**I79_016283 – Pleckstrin-likey-like domain family B member 3, Cricetulus griseus [G3HYZ0]**

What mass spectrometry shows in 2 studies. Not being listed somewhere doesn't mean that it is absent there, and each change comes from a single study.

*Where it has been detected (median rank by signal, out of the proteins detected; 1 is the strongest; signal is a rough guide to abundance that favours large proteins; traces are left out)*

• CHO-K1GS cells	rank 1300 of 4700 (1 study)
• CHO-K1 cells	rank 2000 of 4400 (1 study)

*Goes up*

• CHO DP-12 cells in fed-batch suspension culture, day 8; concentrated feed (hyperosmolality) vs control medium addition, day 8: 2.7-fold (n=4)